rbcL, Ribulose bisphosphate carboxylase large chain, Arabidopsis thaliana [O03042]

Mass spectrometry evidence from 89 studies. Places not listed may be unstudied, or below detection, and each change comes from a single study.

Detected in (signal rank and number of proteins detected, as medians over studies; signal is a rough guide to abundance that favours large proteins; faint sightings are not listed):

- whole plant: no. 1 of 4600 (5 studies, 1 to 5)
- shoot: no. 1 of 4100 (6 studies, 1 to 8)
- seedling: no. 1 of 3800 (21 studies, middle half 1 to 2)
- leaf epidermis: no. 1 of 3700 (1 study)
- leaf epidermis (Arabidopsis thaliana with Fusarium graminearum): no. 1 of 3600 (1 study)
- rosette: no. 1 of 2500 (5 studies)
- seedling (Arabidopsis thaliana with Actinacidiphila cocklensis): no. 1 of 2400 (1 study)
- seedling (Arabidopsis thaliana with Actinacidiphila bryophytorum): no. 1 of 2400 (1 study)
- leaf: no. 1 of 2100 (17 studies)
- embryo: no. 26 of 1900 (1 study)
- leaf trichomes: no. 29 of 940 (1 study)
- dry seed: no. 59 of 2800 (1 study)
- seed: no. 61 of 1400 (3 studies, 51 to 67)
- cell suspension culture: no. 230 of 4800 (1 study)
- phyllosphere (Methylobacterium extorquens with Arabidopsis thaliana): no. 260 of 2200 (1 study)
- cultured cells: no. 530 of 3500 (3 studies, 290 to 4000)
- root: no. 1100 of 6600 (5 studies, 140 to 5300)

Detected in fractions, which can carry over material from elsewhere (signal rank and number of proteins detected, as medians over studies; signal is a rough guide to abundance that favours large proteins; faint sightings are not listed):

- leaf, membranes: no. 1 of 2600 (1 study)
- leaf apoplast, apoplastic fluid (Arabidopsis thaliana with Albugo laibachii): no. 1 of 2000 (1 study)
- cotyledon, soluble fraction: no. 1 of 1800 (1 study)
- leaf apoplast, apoplastic fluid: no. 1 of 1800 (1 study)
- leaf, ammonium sulfate fraction: no. 1 of 1300 (1 study)
- inflorescence, nuclei-enriched extract: no. 2 of 3200 (1 study)
- leaf, cell wall: no. 2 of 2300 (1 study)
- leaf apoplast, apoplastic fluid (Arabidopsis thaliana with Albugo candida): no. 2 of 2000 (1 study)
- hypocotyl, cytosol: no. 2 of 1700 (1 study)
- leaf, chloroplasts: no. 2 of 1400 (1 study)
- hypocotyl, membranes: no. 2 of 910 (1 study)
- leaf nuclei, nuclear extract: no. 4 of 1600 (1 study)
- chloroplasts: no. 9 of 2000 (2 studies, 5 to 13)
- seedling, heat-stable proteome: no. 12 of 650 (1 study)
- seedling, culture medium: no. 6 of 140 (1 study)
- seed, polysomes: no. 43 of 5300 (1 study)
- seed, monosomes: no. 60 of 6300 (1 study)
- leaf, endogenous peptides: no. 14 of 180 (1 study)
- shoot, thylakoids: no. 56 of 2600 (1 study)
- seedling-fungus co-culture, culture medium (Arabidopsis thaliana with Trichoderma harzianum): no. 36 of 560 (1 study)
- leaf, thylakoid membranes: no. 63 of 1100 (3 studies, 29 to 130)
- thylakoid, stroma lamellae: no. 45 of 410 (1 study)
- leaf, plasmodesmata: no. 35 of 150 (1 study)
- root, plasma membrane: no. 580 of 4800 (1 study)
- cell suspension culture, soluble fraction: no. 710 of 6000 (1 study)

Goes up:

- dry seeds of Arabidopsis thaliana | YFP-AFP2 overexpression vs dwa1 dwa2 double mutant, both in dwa1 dwa2 background | 5.3x (n=3)
- seeds of Arabidopsis thaliana Col-0 | 48 h vs 26 h after imbibition | 3.2x (n=3)
- seeds of Arabidopsis thaliana Col-0 | 72 h vs 48 h after imbibition | 2.1x (n=3)
- whole seedlings of Arabidopsis thaliana Col-0 grown 3 days in the dark | 8 h white light vs 0 h (etiolated) | 1.8x (n=3)
- whole seedlings of Arabidopsis thaliana Col-0 grown 3 days in the dark | 12 h white light vs 0 h (etiolated) | 2.4x (n=3)
- whole seedlings of Arabidopsis thaliana Col-0 grown 3 days in the dark | 24 h white light vs 0 h (etiolated) | 8.9x (n=3)
- whole seedlings of Arabidopsis thaliana Col-0 grown 3 days in the dark | 48 h white light vs 0 h (etiolated) | 21x (n=3); this study has 2 more such comparisons
- Arabidopsis thaliana cell suspension cultures | light-grown vs dark-grown | 6.7x (n=4)

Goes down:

- rosette leaves of Arabidopsis thaliana Col-0 plants | combined high light and chilling stress (72 h) vs control conditions, in Col-0 | 1.9x (n=3)
- rosette leaves of hydroponically grown Arabidopsis thaliana Col-0 plants | simultaneous copper and iron deficiency vs control | 1.6x (n=4)
- seeds of Arabidopsis thaliana accession Cvi-0 | imbibed (48 h) vs after-ripened seeds, monosomal fraction | 1.8x (n=3)
- seedlings of Arabidopsis thaliana Col-0 | gun1-101 clpc1 double mutant (20 days) vs wild type (11 days) | 4.6x (n=3)
- 3-day-old Arabidopsis thaliana seedlings | bpg2-2 mutant vs wild type | 4.6x (n=3)
- 3-day-old Arabidopsis thaliana seedlings | bpg2 mutant with heterozygous uS10c deletion vs wild type | 12x (n=3)
- 6-day-old Arabidopsis thaliana Col-0 seedlings | lincomycin vs untreated, in Col-0 | 150x (n=3)
- 6-day-old Arabidopsis thaliana gun1-102 mutant seedlings | lincomycin vs untreated, in gun1-102 mutant | 170x (n=3)
- whole Arabidopsis thaliana plants | var1-1 mutant vs wild type, under cold stress at 12 °C | 8.3x (n=3)
- shoots of Arabidopsis thaliana seedlings | 48 h phosphate resupply vs continued phosphate starvation | 1.6x (n=4)
- Arabidopsis thaliana Col-0 plants | nitrogen starvation vs control with nitrogen | 3.2x (n=4)
- Arabidopsis thaliana plants | carbon starvation vs control with carbon, in atg5 knockout | 1.6x (n=4)
- Arabidopsis thaliana plants | nitrogen starvation vs control with nitrogen, in atg5 knockout | 8.9x (n=4)
- Arabidopsis thaliana plants | carbon starvation vs control with carbon, in atg7 knockout | 1.6x (n=4); this study has 2 more such comparisons

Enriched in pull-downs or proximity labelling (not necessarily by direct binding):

- streptavidin pull-downs of biotinylated proteins from Arabidopsis thaliana seedlings | Turbo-FMT pull-down vs Turbo-YFP pull-down | 2.4x (n=3)
- streptavidin pull-downs of biotinylated proteins from Arabidopsis thaliana seedlings expressing TurboID | ERC1-TurboID pull-down vs TurboID alone | 2.6x (n=3)

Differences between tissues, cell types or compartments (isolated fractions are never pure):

- Arabidopsis thaliana | purified trichomes vs trichome-depleted leaf | 30x lower (n=4)

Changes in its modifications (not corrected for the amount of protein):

- K146 ubiquitination (K-ε-GG) (O03042): 10-day-old Arabidopsis thaliana seedlings | dexamethasone (10 µM, 6 h, VND7 induction) vs mock, in VND7-VP16-GR line | 1.6x lower (n=4)